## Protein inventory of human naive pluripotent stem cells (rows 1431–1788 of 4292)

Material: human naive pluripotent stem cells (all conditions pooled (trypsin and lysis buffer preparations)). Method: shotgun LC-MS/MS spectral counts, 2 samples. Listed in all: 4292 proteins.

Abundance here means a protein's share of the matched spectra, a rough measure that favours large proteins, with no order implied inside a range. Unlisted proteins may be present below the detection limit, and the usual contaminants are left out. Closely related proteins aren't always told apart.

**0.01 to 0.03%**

• AATF
• ACAT1
• ACP1
• ACSF2
• ACTR1A
• ADPGK
• ADSL
• AGFG1
• AGO2
• AIMP2
• AIP
• AKAP8L
• AKR1B1
• ALDH16A1
• ALDH3A2
• ALDH4A1
• ANAPC7
• APPL1
• ARF1
• ARHGEF16
• ARID3B
• ARL3
• ARPC2
• ATAD1
• ATP1A3
• ATP1B3
• ATP2C1
• ATP5F1C
• ATP5PF
• BACC1
• BAK1
• BICD1
• BOLA2
• BRD2
• BRD3
• BUD31
• BZW1
• CACNA2D1
• CALM1
• CAPNS1
• CARHSP1
• CAVIN1
• CD2BP2
• CD81
• CDC123
• CDH1
• CDK12
• CDKN2AIP
• CEP170
• CGN
• CHD1
• CHP1
• CIAPIN1
• CLASP2
• CLPB
• CMPK1
• CNPY2
• COL3A1
• COL5A1
• COPZ1
• CPNE3
• CPOX
• CPSF7
• CSNK2A2
• CSTB
• CTCF
• CTDP1
• CTNNBL1
• CUL4A
• CXADR
• CYB5B
• CYCS
• CYRIB
• DAG1
• DAZAP1
• DBI
• DCAF13
• DCPS
• DCUN1D1
• DDX20
• DDX31
• DDX41
• DDX47
• DEPTOR
• DHX38
• DIABLO
• DIDO1
• DLST
• DNAJA3
• DNAJB11
• DNMT1
• DPPA4
• DSTN
• DTYMK
• DUT
• DYNLT1
• ECI1
• EIF1AX
• EMC8
• EMG1
• ENSA
• EP300
• ERO1A
• ERP44
• ESD
• ESF1
• ESYT1
• EXOSC4
• FAF2
• FAHD2A
• FAM83H
• FASTKD2
• FDPS
• FDXR
• FIP1L1
• FKBP15
• FMR1
• FNBP4
• FNTA
• FTH1
• GAK
• GALM
• GBF1
• GCSH
• GEMIN4
• GLB1
• GNA13
• GNB2
• GNPNAT1
• GOLGA5
• GPS1
• GTF3C3
• GTPBP1
• H1-2
• HAX1
• HBS1L
• HECTD1
• HGS
• HIBCH
• HK1
• HMGN5
• HPRT1
• HSPBP1
• HYPK
• IGBP1
• IRGQ
• ISYNA1
• ITPA
• KHDC3L
• KPNA3
• KRI1
• LAMTOR1
• LARS2
• LEMD3
• LRRFIP1
• LRWD1
• LSG1
• MAK16
• MAN2A1
• MAP1S
• MDC1
• MED15
• MEPCE
• METAP1
• MLEC
• MMS19
• MOB1B
• MOGS
• MORC2
• MRPL12
• MRPL15
• MRPL37
• MRPL39
• MRPL45
• MRPL49
• MRPL50
• MRPS23
• MRPS25
• MRPS35
• MRTO4
• MTA2
• MYO6
• NAE1
• NAPG
• NCAPG
• NCAPH
• NCEH1
• NDC1
• NDUFB10
• NDUFS2
• NDUFS3
• NELFA
• NFS1
• NHERF1
• NIF3L1
• NOB1
• NSDHL
• NTMT1
• NUDT1
• NUP35
• NUP37
• NUSAP1
• PABPN1
• PAFAH1B3
• PAIP1
• PAPOLA
• PBK
• PCNP
• PDCD10
• PDXK
• PEG10
• PEX19
• PFDN5
• PGAM5
• PGM1
• PHF3
• PHPT1
• PIN4
• PLK1
• PMM2
• POLA1
• POLR1D
• POLR2H
• PPA2
• PPIL3
• PPP1R8
• PPP2R2A
• PPP2R5D
• PPP4C
• PPP4R3A
• PRDM14
• PREB
• PRIM1
• PRIM2
• PROM1
• PRPF3
• PRPS2
• PSMA2
• PSMB3
• PSMD10
• PSMD8
• PTCD3
• PTPN1
• PTPN11
• PYCARD
• PYM1
• QKI
• QRICH1
• RAB11B
• RAB14
• RAB15
• RANBP9
• RBBP9
• RBM26
• RCN3
• REXO4
• RFC1
• RFC5
• RHOA
• RNF114
• RPF2
• RPL21
• RPL22
• RPL27
• RPL29
• RPL30
• RPL31
• RPL36
• RPS13
• RPS28
• RPS7
• RPTOR
• RUFY1
• S100A10
• SAR1A
• SBNO1
• SCAMP1
• SCAMP3
• SCD
• SCP2
• SEC16A
• SEC23A
• SERPINB1
• SF3A2
• SF3B6
• SGPL1
• SHROOM2
• SIRT1
• SKIC8
• SLC16A1
• SLC16A10
• SLC4A1AP
• SNRPA
• SNRPB
• SNRPB2
• SNRPC
• SOD2
• SQLE
• SRP9
• SRPRB
• SRRM1
• SRSF10
• SRSF11
• SRSF5
• STAG2
• STK24
• SUCLA2
• SUGP1
• SYNE2
• TACC3
• TAX1BP1
• TBCB
• TFCP2
• THOC6
• TIGAR
• TIMM10
• TIMM13
• TLN2
• TMEM165
• TMEM43
• TMEM87A
• TMSB4X
• TMX1
• TMX2
• TOP2B
• TOR1AIP1
• TPD52
• TPM3
• TPX2
• TRAPPC8
• TRIM2
• TRIM33
• TRIM71
• TRMT6
• TRRAP
• TSFM
• TSN
• TUBB2B
• TXNDC17
• UBE2G1
• UBE2Z
• UBE4B
• UBR5
• UBXN7
• UCHL3
• UTP15
• UTP6
• VAPB
• VRK1
• VTA1
• WDR18
• WDR74
• WTAP
• XPO4
• YY1
• ZBTB10
• ZMYM3
• ZRANB2